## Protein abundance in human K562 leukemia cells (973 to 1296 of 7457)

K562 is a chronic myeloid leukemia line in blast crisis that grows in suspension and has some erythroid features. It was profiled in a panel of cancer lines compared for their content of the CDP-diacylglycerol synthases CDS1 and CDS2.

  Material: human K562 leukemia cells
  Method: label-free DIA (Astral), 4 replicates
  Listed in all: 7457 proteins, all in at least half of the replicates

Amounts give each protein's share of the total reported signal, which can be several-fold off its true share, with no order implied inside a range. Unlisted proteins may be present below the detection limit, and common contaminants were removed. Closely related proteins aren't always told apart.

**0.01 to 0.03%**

| symbol | accession | protein |
| --- | --- | --- |
| AASDHPPT | Q9NRN7 | L-aminoadipate-semialdehyde dehydrogenase-phosphopantetheinyl transferase |
| ABHD14B | Q96IU4 | Putative protein-lysine deacylase ABHD14B |
| ACADVL | P49748 | Very long-chain specific acyl-CoA dehydrogenase, mitochondrial |
| ACTR3 | P61158 | Actin-related protein 3 |
| ADRM1 | Q16186 | Proteasomal ubiquitin receptor ADRM1 |
| AFG3L2 | Q9Y4W6 | Mitochondrial inner membrane m-AAA protease component AFG3L2 |
| AHCYL1/AHCYL2 | O43865 | S-adenosylhomocysteine hydrolase-like protein 1 |
| AK1 | P00568 | Adenylate kinase isoenzyme 1 |
| AKR1C4/AKR1C3/AKR1C2/… | P17516 | Aldo-keto reductase family 1 member C4 |
| AKR7A2 | O43488 | Aflatoxin B1 aldehyde reductase member 2 |
| ALDH18A1 | P54886 | Delta-1-pyrroline-5-carboxylate synthase |
| ALDH2 | P05091 | Aldehyde dehydrogenase, mitochondrial |
| ALDH9A1 | P49189 | 4-trimethylaminobutyraldehyde dehydrogenase |
| AP1B1/AP2B1 | Q10567 | AP-1 complex subunit beta-1 |
| AP2A1 | O95782 | AP-2 complex subunit alpha-1 |
| APEH | P13798 | Acylamino-acid-releasing enzyme |
| APOBEC3C | Q9NRW3 | DNA dC->dU-editing enzyme APOBEC-3C |
| ARHGDIB | P52566 | Rho GDP-dissociation inhibitor 2 |
| ARHGEF1 | Q92888 | Rho guanine nucleotide exchange factor 1 |
| ARL6IP1 | Q15041 | ADP-ribosylation factor-like protein 6-interacting protein 1 |
| ARPC2 | O15144 | Actin-related protein 2/3 complex subunit 2 |
| ARPC4 | P59998 | Actin-related protein 2/3 complex subunit 4 |
| ARPC5 | O15511 | Actin-related protein 2/3 complex subunit 5 |
| ATP1B3 | P54709 | Sodium/potassium-transporting ATPase subunit beta-3 |
| ATP6V1G1 | O75348 | V-type proton ATPase subunit G 1 |
| ATXN2L | Q8WWM7 | Ataxin-2-like protein |
| BAG6 | P46379 | Large proline-rich protein BAG6 |
| BANF1 | O75531 | Barrier-to-autointegration factor |
| BCAT1 | P54687 | Branched-chain-amino-acid aminotransferase, cytosolic |
| BCLAF1 | Q9NYF8 | Bcl-2-associated transcription factor 1 |
| BID | P55957 | BH3-interacting domain death agonist |
| BOP1 | Q14137 | Ribosome biogenesis protein BOP1 |
| C11orf98 | E9PRG8 | Uncharacterized protein C11orf98 |
| CAB39 | Q9Y376 | Calcium-binding protein 39 |
| CAD | P27708 | Multifunctional protein CAD |
| CAPN2 | P17655 | Calpain-2 catalytic subunit |
| CAPZA2 | P47755 | F-actin-capping protein subunit alpha-2 |
| CASP3 | P42574 | Caspase-3 |
| CCAR1 | Q8IX12 | Cell division cycle and apoptosis regulator protein 1 |
| CCAR2 | Q8N163 | Cell cycle and apoptosis regulator protein 2 |
| CCDC12 | Q8WUD4 | Coiled-coil domain-containing protein 12 |
| CCDC47 | Q96A33 | PAT complex subunit CCDC47 |
| CCDC86 | Q9H6F5 | Coiled-coil domain-containing protein 86 |
| CDC45 | O75419 | Cell division control protein 45 homolog |
| CDK6 | Q00534 | Cyclin-dependent kinase 6 |
| CEBPZ | Q03701 | CCAAT/enhancer-binding protein zeta |
| CELF1 | Q92879 | CUGBP Elav-like family member 1 |
| CHD4 | Q14839 | Chromodomain-helicase-DNA-binding protein 4 |
| CHMP1A | Q9HD42 | Charged multivesicular body protein 1a |
| CHMP2A | O43633 | Charged multivesicular body protein 2a |
| CHMP4B | Q9H444 | Charged multivesicular body protein 4b |
| CISD2 | Q8N5K1 | CDGSH iron-sulfur domain-containing protein 2 |
| CKAP5 | Q14008 | Cytoskeleton-associated protein 5 |
| CLINT1 | Q14677 | Clathrin interactor 1 |
| CNBP | P62633 | CCHC-type zinc finger nucleic acid binding protein |
| COLGALT1 | Q8NBJ5 | Procollagen galactosyltransferase 1 |
| COPB1 | P53618 | Coatomer subunit beta |
| COPG1 | Q9Y678 | Coatomer subunit gamma-1 |
| COPS3 | Q9UNS2 | COP9 signalosome complex subunit 3 |
| COPS4 | Q9BT78 | COP9 signalosome complex subunit 4 |
| CORO1B | Q9BR76 | Coronin-1B |
| CRYZ | Q08257 | Quinone oxidoreductase |
| CSDE1 | O75534 | Cold shock domain-containing protein E1 |
| CSNK2A2 | P19784 | Casein kinase II subunit alpha' |
| CT45A10/CT45A8/CT45A9/… | P0DMU9 | Cancer/testis antigen family 45 member A10 |
| CTPS1 | P17812 | CTP synthase 1 |
| CTSB | P07858 | Cathepsin B |
| CUL1 | Q13616 | Cullin-1 |
| CYB5R3 | P00387 | NADH-cytochrome b5 reductase 3 |
| DBN1 | Q16643 | Drebrin |
| DCTN2 | Q13561 | Dynactin subunit 2 |
| DDX19A/DDX19B | Q9NUU7 | ATP-dependent RNA helicase DDX19A |
| DDX27 | Q96GQ7 | Probable ATP-dependent RNA helicase DDX27 |
| DDX46 | Q7L014 | Probable ATP-dependent RNA helicase DDX46 |
| DENR | O43583 | Density-regulated protein |
| DHCR7 | Q9UBM7 | 7-dehydrocholesterol reductase |
| DHX30 | Q7L2E3 | ATP-dependent RNA helicase DHX30 |
| DNAJB1 | P25685 | DnaJ homolog subfamily B member 1 |
| DNAJB11 | Q9UBS4 | DnaJ homolog subfamily B member 11 |
| DNM2 | P50570 | Dynamin-2 |
| DNMT1 | P26358 | DNA (cytosine-5)-methyltransferase 1 |
| DNPEP | Q9ULA0 | Aspartyl aminopeptidase |
| DSTN | P60981 | Destrin |
| DYNC1LI1 | Q9Y6G9 | Cytoplasmic dynein 1 light intermediate chain 1 |
| DYNLL2/DYNLL1 | Q96FJ2 | Dynein light chain 2, cytoplasmic |
| ECI2 | O75521 | Enoyl-CoA delta isomerase 2 |
| EFHD2 | Q96C19 | EF-hand domain-containing protein D2 |
| EHD1 | Q9H4M9 | EH domain-containing protein 1 |
| EIF2A | Q9BY44 | Eukaryotic translation initiation factor 2A |
| EIF3H | O15372 | Eukaryotic translation initiation factor 3 subunit H |
| EIF3K | Q9UBQ5 | Eukaryotic translation initiation factor 3 subunit K |
| EIF3L | Q9Y262 | Eukaryotic translation initiation factor 3 subunit L |
| EPB41 | P11171 | Protein 4.1 |
| ERO1A | Q96HE7 | ERO1-like protein alpha |
| ERP44 | Q9BS26 | Endoplasmic reticulum resident protein 44 |
| EXOSC10 | Q01780 | Exosome complex component 10 |
| EXOSC4 | Q9NPD3 | Exosome complex component RRP41 |
| EXOSC6 | Q5RKV6 | Exosome complex component MTR3 |
| EXOSC7 | Q15024 | Exosome complex component RRP42 |
| FHL3 | Q13643 | Four and a half LIM domains protein 3 |
| FKBP8 | Q14318 | Peptidyl-prolyl cis-trans isomerase FKBP8 |
| FLOT1 | O75955 | Flotillin-1 |
| FLOT2 | Q14254 | Flotillin-2 |
| FXR1 | P51114 | RNA-binding protein FXR1 |
| GALE | Q14376 | UDP-glucose 4-epimerase |
| GALK1 | P51570 | Galactokinase |
| GAPVD1 | Q14C86 | GTPase-activating protein and VPS9 domain-containing protein 1 |
| GFUS | Q13630 | GDP-L-fucose synthase |
| GGCT | O75223 | Gamma-glutamylcyclotransferase |
| GRAP2 | O75791 | GRB2-related adapter protein 2 |
| GRPEL1 | Q9HAV7 | GrpE protein homolog 1, mitochondrial |
| GRSF1 | Q12849 | G-rich sequence factor 1 |
| GTF2F2 | P13984 | General transcription factor IIF subunit 2 |
| GTPBP4 | Q9BZE4 | GTP-binding protein 4 |
| H2BC12L | P57053 | Histone H2B type F-S |
| HCCS | P53701 | Holocytochrome c-type synthase |
| HCFC1 | P51610 | Host cell factor 1 |
| HDAC1 | Q13547 | Histone deacetylase 1 |
| HDAC2 | Q92769 | Histone deacetylase 2 |
| HDLBP | Q00341 | Vigilin |
| HEATR1 | Q9H583 | HEAT repeat-containing protein 1 |
| HK1 | P19367 | Hexokinase-1 |
| HM13 | Q8TCT9 | Signal peptide peptidase |
| HMGN4 | O00479 | High mobility group nucleosome-binding domain-containing protein 4 |
| HMOX2 | P30519 | Heme oxygenase 2 |
| HNRNPUL1 | Q9BUJ2 | Heterogeneous nuclear ribonucleoprotein U-like protein 1 |
| HSD17B4 | P51659 | Peroxisomal multifunctional enzyme type 2 |
| HSPA14 | Q0VDF9 | Heat shock 70 kDa protein 14 |
| HSPA4L | O95757 | Heat shock 70 kDa protein 4L |
| ITGB1 | P05556 | Integrin beta-1 |
| JAGN1 | Q8N5M9 | Protein jagunal homolog 1 |
| KIF2C | Q99661 | Kinesin-like protein KIF2C |
| KIF5B | P33176 | Kinesin-1 heavy chain |
| KPNA4 | O00629 | Importin subunit alpha-3 |
| LAMP1 | P11279 | Lysosome-associated membrane glycoprotein 1 |
| LARP1 | Q6PKG0 | La-related protein 1 |
| LMAN2 | Q12907 | Vesicular integral-membrane protein VIP36 |
| LYPLA2 | O95372 | Acyl-protein thioesterase 2 |
| LZIC | Q8WZA0 | Protein LZIC |
| MAD2L1 | Q13257 | Mitotic spindle assembly checkpoint protein MAD2A |
| MAGEB2 | O15479 | Melanoma-associated antigen B2 |
| MAGED2 | Q9UNF1 | Melanoma-associated antigen D2 |
| MAP1B | P46821 | Microtubule-associated protein 1B |
| MAP1LC3B2/MAP1LC3B | A6NCE7 | Microtubule-associated protein 1 light chain 3 beta 2 |
| MAPKAPK5 | Q8IW41 | MAP kinase-activated protein kinase 5 |
| MESD | Q14696 | LRP chaperone MESD |
| METAP2 | P50579 | Methionine aminopeptidase 2 |
| METTL1 | Q9UBP6 | tRNA (guanine-N(7)-)-methyltransferase |
| MKI67 | P46013 | Proliferation marker protein Ki-67 |
| MOB1A/MOB1B | Q9H8S9 | MOB kinase activator 1A |
| MPC1 | Q9Y5U8 | Mitochondrial pyruvate carrier 1 |
| MPHOSPH10 | O00566 | U3 small nucleolar ribonucleoprotein protein MPP10 |
| MRPL11 | Q9Y3B7 | Large ribosomal subunit protein uL11m |
| MRPS18B | Q9Y676 | Small ribosomal subunit protein mS40 |
| MRPS22 | P82650 | Small ribosomal subunit protein mS22 |
| MRPS28 | Q9Y2Q9 | Small ribosomal subunit protein bS1m |
| MRPS33 | Q9Y291 | Small ribosomal subunit protein mS33 |
| MRTO4 | Q9UKD2 | mRNA turnover protein 4 homolog |
| MTHFD2 | P13995 | Bifunctional methylenetetrahydrofolate dehydrogenase/cyclohydrolase, mitochondrial |
| MTREX | P42285 | Exosome RNA helicase MTR4 |
| MYL4 | P12829 | Myosin light chain 4 |
| NAT10 | Q9H0A0 | RNA cytidine acetyltransferase |
| NCBP1 | Q09161 | Nuclear cap-binding protein subunit 1 |
| NCKAP1 | Q9Y2A7 | Nck-associated protein 1 |
| NDUFA12 | Q9UI09 | NADH dehydrogenase [ubiquinone] 1 alpha subcomplex subunit 12 |
| NDUFB10 | O96000 | NADH dehydrogenase [ubiquinone] 1 beta subcomplex subunit 10 |
| NDUFS2 | O75306 | NADH dehydrogenase [ubiquinone] iron-sulfur protein 2, mitochondrial |
| NDUFS3 | O75489 | NADH dehydrogenase [ubiquinone] iron-sulfur protein 3, mitochondrial |
| NDUFS6 | O75380 | NADH dehydrogenase [ubiquinone] iron-sulfur protein 6, mitochondrial |
| NDUFV3 | P56181 | NADH dehydrogenase [ubiquinone] flavoprotein 3, mitochondrial |
| NEMF | O60524 | Ribosome quality control complex subunit NEMF |
| NGDN | Q8NEJ9 | Neuroguidin |
| NKRF | O15226 | NF-kappa-B-repressing factor |
| NOC2L | Q9Y3T9 | Nucleolar complex protein 2 homolog |
| NOL7 | Q9UMY1 | U3 small nucleolar RNA-associated protein NOL7 |
| NOP10 | Q9NPE3 | H/ACA ribonucleoprotein complex subunit 3 |
| NOP2 | P46087 | 28S rRNA (cytosine(4447)-C(5))-methyltransferase |
| NRAS/KRAS/HRAS | P01111 | GTPase NRas |
| NRDC | O43847 | Nardilysin |
| NSF | P46459 | Vesicle-fusing ATPase |
| NSFL1C | Q9UNZ2 | NSFL1 cofactor p47 |
| NUDCD2 | Q8WVJ2 | NudC domain-containing protein 2 |
| NUDT5 | Q9UKK9 | ADP-sugar pyrophosphatase |
| NUMA1 | Q14980 | Nuclear mitotic apparatus protein 1 |
| NUP107 | P57740 | Nuclear pore complex protein Nup107 |
| NUP153 | P49790 | Nuclear pore complex protein Nup153 |
| NUP210 | Q8TEM1 | Nuclear pore membrane glycoprotein 210 |
| NUP214 | P35658 | Nuclear pore complex protein Nup214 |
| NUTF2 | P61970 | Nuclear transport factor 2 |
| PAFAH1B1 | P43034 | Platelet-activating factor acetylhydrolase IB subunit beta |
| PAK2 | Q13177 | Serine/threonine-protein kinase PAK 2 |
| PDCD11 | Q14690 | Protein RRP5 homolog |
| PDHA1 | P08559 | Pyruvate dehydrogenase E1 component subunit alpha, somatic form, mitochondrial |
| PDHB | P11177 | Pyruvate dehydrogenase E1 component subunit beta, mitochondrial |
| PFKL | P17858 | ATP-dependent 6-phosphofructokinase, liver type |
| PGM2 | Q96G03 | Phosphopentomutase |
| PGRMC1 | O00264 | Membrane-associated progesterone receptor component 1 |
| PGRMC2 | O15173 | Membrane-associated progesterone receptor component 2 |
| PHF6 | Q8IWS0 | PHD finger protein 6 |
| PIN1 | Q13526 | Peptidyl-prolyl cis-trans isomerase NIMA-interacting 1 |
| PITHD1 | Q9GZP4 | PITH domain-containing protein 1 |
| PITPNB | P48739 | Phosphatidylinositol transfer protein beta isoform |
| PKLR | P30613 | Pyruvate kinase PKLR |
| PMPCA | Q10713 | Mitochondrial-processing peptidase subunit alpha |
| PNPT1 | Q8TCS8 | Polyribonucleotide nucleotidyltransferase 1, mitochondrial |
| POR | P16435 | NADPH--cytochrome P450 reductase |
| PPME1 | Q9Y570 | Protein phosphatase methylesterase 1 |
| PPP1CC | P36873 | Serine/threonine-protein phosphatase PP1-gamma catalytic subunit |
| PPP1R14A | Q96A00 | Protein phosphatase 1 regulatory subunit 14A |
| PPP2R2A | P63151 | Serine/threonine-protein phosphatase 2A 55 kDa regulatory subunit B alpha isoform |
| PRPF4 | O43172 | U4/U6 small nuclear ribonucleoprotein Prp4 |
| PRPF6 | O94906 | Pre-mRNA-processing factor 6 |
| PSAP | P07602 | Prosaposin |
| PSIP1 | O75475 | PC4 and SFRS1-interacting protein |
| PSMD10 | O75832 | 26S proteasome non-ATPase regulatory subunit 10 |
| PSMD3 | O43242 | 26S proteasome non-ATPase regulatory subunit 3 |
| PSME1 | Q06323 | Proteasome activator complex subunit 1 |
| PSME2 | Q9UL46 | Proteasome activator complex subunit 2 |
| PSMG1 | O95456 | Proteasome assembly chaperone 1 |
| PSMG2 | Q969U7 | Proteasome assembly chaperone 2 |
| PSPC1 | Q8WXF1 | Paraspeckle component 1 |
| PTP4A2 | Q12974 | Protein tyrosine phosphatase type IVA 2 |
| PTPN1 | P18031 | Tyrosine-protein phosphatase non-receptor type 1 |
| QKI | Q96PU8 | KH domain-containing RNA-binding protein QKI |
| RAB21 | Q9UL25 | Ras-related protein Rab-21 |
| RAB2A | P61019 | Ras-related protein Rab-2A |
| RAB33B | Q9H082 | Ras-related protein Rab-33B |
| RAB5C | P51148 | Ras-related protein Rab-5C |
| RAB8A | P61006 | Ras-related protein Rab-8A |
| RAD23A | P54725 | UV excision repair protein RAD23 homolog A |
| RAD50 | Q92878 | DNA repair protein RAD50 |
| RAE1 | P78406 | mRNA export factor RAE1 |
| RANBP2 | P49792 | E3 SUMO-protein ligase RanBP2 |
| RBBP4 | Q09028 | Histone-binding protein RBBP4 |
| RBM17 | Q96I25 | Splicing factor 45 |
| RBM25 | P49756 | RNA-binding protein 25 |
| RBM28 | Q9NW13 | RNA-binding protein 28 |
| RBM4B/RBM4 | Q9BQ04 | RNA-binding protein 4B |
| RDH13 | Q8NBN7 | Retinol dehydrogenase 13 |
| RDH14 | Q9HBH5 | Retinol dehydrogenase 14 |
| RDX | P35241 | Radixin |
| REEP5 | Q00765 | Receptor expression-enhancing protein 5 |
| RFC2 | P35250 | Replication factor C subunit 2 |
| RHEB | Q15382 | GTP-binding protein Rheb |
| RIDA | P52758 | 2-iminobutanoate/2-iminopropanoate deaminase |
| RNMT | O43148 | mRNA cap guanine-N(7) methyltransferase |
| RPA1 | P27694 | Replication protein A 70 kDa DNA-binding subunit |
| RPA3 | P35244 | Replication protein A 14 kDa subunit |
| RPL36A | P83881 | Large ribosomal subunit protein eL42 |
| RPL39/RPL39P5 | P62891 | Large ribosomal subunit protein eL39 |
| RPS6KA1 | Q15418 | Ribosomal protein S6 kinase alpha-1 |
| RPS6KA3 | P51812 | Ribosomal protein S6 kinase alpha-3 |
| RRM1 | P23921 | Ribonucleoside-diphosphate reductase large subunit |
| SACM1L | Q9NTJ5 | Phosphatidylinositol-3-phosphatase SAC1 |
| SAMSN1 | Q9NSI8 | SAM domain-containing protein SAMSN-1 |
| SAR1B | Q9Y6B6 | Small COPII coat GTPase SAR1B |
| SART3 | Q15020 | Spliceosome associated factor 3, U4/U6 recycling protein |
| SCAF11 | Q99590 | Protein SCAF11 |
| SCAMP2 | O15127 | Secretory carrier-associated membrane protein 2 |
| SCAMP3 | O14828 | Secretory carrier-associated membrane protein 3 |
| SEC23B | Q15437 | Protein transport protein Sec23B |
| SEC31A | O94979 | Protein transport protein Sec31A |
| SEC62 | Q99442 | Translocation protein SEC62 |
| SERPINB1 | P30740 | Leukocyte elastase inhibitor |
| SFSWAP | Q12872 | Splicing factor, suppressor of white-apricot homolog |
| SGTA | O43765 | Small glutamine-rich tetratricopeptide repeat-containing protein alpha |
| SLC25A11 | Q02978 | Mitochondrial 2-oxoglutarate/malate carrier protein |
| SLC25A13 | Q9UJS0 | Electrogenic aspartate/glutamate antiporter SLC25A13, mitochondrial |
| SLC25A24 | Q6NUK1 | Mitochondrial adenyl nucleotide antiporter SLC25A24 |
| SLC2A14/SLC2A3 | Q8TDB8 | Solute carrier family 2, facilitated glucose transporter member 14 |
| SMAP2 | Q8WU79 | Stromal membrane-associated protein 2 |
| SMC1A | Q14683 | Structural maintenance of chromosomes protein 1A |
| SNAP23 | O00161 | Synaptosomal-associated protein 23 |
| SNRPC | P09234 | U1 small nuclear ribonucleoprotein C |
| SNX12 | Q9UMY4 | Sorting nexin-12 |
| SORD | Q00796 | Sorbitol dehydrogenase |
| SPTA1 | P02549 | Spectrin alpha chain, erythrocytic 1 |
| SRP54 | P61011 | Signal recognition particle subunit SRP54 |
| SRP72 | O76094 | Signal recognition particle subunit SRP72 |
| SSR1 | P43307 | Translocon-associated protein subunit alpha |
| STT3A | P46977 | Dolichyl-diphosphooligosaccharide--protein glycosyltransferase subunit STT3A |
| SURF6 | O75683 | Surfeit locus protein 6 |
| TCERG1 | O14776 | Transcription elongation regulator 1 |
| TERF2IP | Q9NYB0 | Telomeric repeat-binding factor 2-interacting protein 1 |
| TICAM2/TMED7 | Q86XR7 | TIR domain-containing adapter molecule 2 |
| TMEM33 | P57088 | Transmembrane protein 33 |
| TOMM20 | Q15388 | Mitochondrial import receptor subunit TOM20 homolog |
| TOMM34 | Q15785 | Mitochondrial import receptor subunit TOM34 |
| TOP2B | Q02880 | DNA topoisomerase 2-beta |
| TPP2 | P29144 | Tripeptidyl-peptidase 2 |
| TRIM25 | Q14258 | E3 ubiquitin/ISG15 ligase TRIM25 |
| TRIP13 | Q15645 | Pachytene checkpoint protein 2 homolog |
| TRIR | Q9BQ61 | Telomerase RNA component interacting RNase |
| TRMT10C | Q7L0Y3 | tRNA methyltransferase 10 homolog C |
| TSFM | P43897 | Elongation factor Ts, mitochondrial |
| TSNAX | Q99598 | Translin-associated protein X |
| TUBB6 | Q9BUF5 | Tubulin beta-6 chain |
| TWF2 | Q6IBS0 | Twinfilin-2 |
| TXNL1 | O43396 | Thioredoxin-like protein 1 |
| TXNRD2 | Q9NNW7 | Thioredoxin reductase 2, mitochondrial |
| TYMS | P04818 | Thymidylate synthase |
| U2SURP | O15042 | U2 snRNP-associated SURP motif-containing protein |
| UBA6 | A0AVT1 | Ubiquitin-like modifier-activating enzyme 6 |
| UBAC1 | Q9BSL1 | Ubiquitin-associated domain-containing protein 1 |
| UBAP2L | Q14157 | Ubiquitin-associated protein 2-like |
| UBR4 | Q5T4S7 | E3 ubiquitin-protein ligase UBR4 |
| UBR5 | O95071 | E3 ubiquitin-protein ligase UBR5 |
| UCHL3 | P15374 | Ubiquitin carboxyl-terminal hydrolase isozyme L3 |
| UFC1 | Q9Y3C8 | Ubiquitin-fold modifier-conjugating enzyme 1 |
| UFD1 | Q92890 | Ubiquitin recognition factor in ER-associated degradation protein 1 |
| UGP2 | Q16851 | UTP--glucose-1-phosphate uridylyltransferase |
| UPF1 | Q92900 | Regulator of nonsense transcripts 1 |
| UQCRH | P07919 | Cytochrome b-c1 complex subunit 6, mitochondrial |
| UQCRQ | O14949 | Cytochrome b-c1 complex subunit 8 |
| USP14 | P54578 | Ubiquitin carboxyl-terminal hydrolase 14 |
| USP15 | Q9Y4E8 | Ubiquitin carboxyl-terminal hydrolase 15 |
| VAT1 | Q99536 | Synaptic vesicle membrane protein VAT-1 homolog |
| WBP11 | Q9Y2W2 | WW domain-binding protein 11 |
| WDR43 | Q15061 | WD repeat-containing protein 43 |
| WDR77 | Q9BQA1 | Methylosome protein WDR77 |
| XPO5 | Q9HAV4 | Exportin-5 |
| YTHDF2 | Q9Y5A9 | YTH domain-containing family protein 2 |
| ZC3H18 | Q86VM9 | Zinc finger CCCH domain-containing protein 18 |
| ZMPSTE24 | O75844 | CAAX prenyl protease 1 homolog |